acs-1 (Fatty Acid CoA Synthetase family), Caenorhabditis elegans

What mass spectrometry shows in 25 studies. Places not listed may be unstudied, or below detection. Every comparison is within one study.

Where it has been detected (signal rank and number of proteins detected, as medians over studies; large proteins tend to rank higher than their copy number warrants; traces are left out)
  intestine: no. 600 of 2100 (1 study)
  whole animal: no. 1100 of 4700 (4 studies, 800 to 1600)
  whole body: no. 1300 of 4700 (7 studies, 540 to 2700)
  gonad: no. 1000 of 2500 (1 study)
  whole organism: no. 1400 of 4500 (5 studies, 910 to 2900)
  larva: no. 1200 of 3300 (1 study)
  L4 larva: no. 1100 of 1700 (1 study)
  adult worm: no. 1300 of 2100 (1 study)
  young adult: no. 2200 of 5200 (2 studies, 1700 to 2600)

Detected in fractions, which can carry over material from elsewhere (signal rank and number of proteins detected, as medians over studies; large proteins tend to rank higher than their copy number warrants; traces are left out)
  whole animal, insoluble fraction: no. 1000 of 3900 (1 study)

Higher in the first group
  insoluble fraction of lysate from non-synchronized hsp-17 deletion Caenorhabditis elegans heated at 37 °C; added Sip1 vs no added chaperone: 2x (n=4)

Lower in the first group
  single whole adult Caenorhabditis elegans worms; adult day 10 vs adult day 1: 1.8x (n=10)
  single whole adult Caenorhabditis elegans worms; adult day 10 vs adult day 5: 1.9x (n=10)
  whole L1 larvae of Caenorhabditis elegans (wild type N2); UV-B (60 mJ/cm2, 6 h) vs mock treatment: 4.7x (n=5)
  whole L1 larvae of Caenorhabditis elegans lin-52(n771) mutants; UV-B (60 mJ/cm2, 6 h) vs mock treatment: 4.3x (n=5)
  insoluble protein aggregates from Caenorhabditis elegans; day 6 vs day 0, wild type: 3.6x (n=3)
  soluble fraction of lysate from non-synchronized hsp-17 deletion Caenorhabditis elegans heated at 37 °C; added Sip1 vs no added chaperone: 2.1x (n=4)
  whole adult C. elegans worms; day 5 vs day 1 of adulthood, wild type: 3.5x (n=4)
  whole wild-type Caenorhabditis elegans worms grown on E. coli; metformin (100 mM) vs untreated, in wild-type worms: 2.4x (n=3)

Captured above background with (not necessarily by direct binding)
  antiserum co-immunoprecipitations from lysate of mixed-stage Caenorhabditis elegans worms; Sip1 pull-down vs pre-immune serum control, at 20 °C: quantified only in Sip1 20 °C (n=3)
  antiserum co-immunoprecipitations from lysate of mixed-stage Caenorhabditis elegans worms; Hsp16.2 pull-down vs pre-immune serum control, at 20 °C: quantified only in Hsp16.2 20 °C (n=3)
  antiserum co-immunoprecipitations from lysate of mixed-stage Caenorhabditis elegans worms; Sip1 pull-down vs pre-immune serum control, at 37 °C: quantified only in Sip1 37 °C (n=3)
  antiserum co-immunoprecipitations from lysate of mixed-stage Caenorhabditis elegans worms; Hsp16.2 pull-down vs pre-immune serum control, at 37 °C: quantified only in Hsp16.2 37 °C (n=3)

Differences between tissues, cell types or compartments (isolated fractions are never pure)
  Caenorhabditis elegans; gonad vs intestine, single-worm tissue: 2.5x lower (n=6)
  Caenorhabditis elegans; gonad vs intestine, tissue pooled from five worms: 2.8x lower (n=4)